# PF3D7_1448400 (Ubiquitin-protein ligase, putative) in Plasmodium falciparum

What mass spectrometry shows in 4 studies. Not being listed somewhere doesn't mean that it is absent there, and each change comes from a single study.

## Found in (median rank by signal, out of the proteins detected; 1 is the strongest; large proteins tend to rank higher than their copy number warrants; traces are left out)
* gametocytes  #1100 of 4300 (1 study)
* cultured cells  #2000 of 3800 (2 studies, 1700 to 2200)
* cultured cells (Plasmodium falciparum with Homo sapiens)  #1600 of 2500 (1 study)
* asexual blood stage (Plasmodium falciparum with Homo sapiens)  #3500 of 5900 (1 study)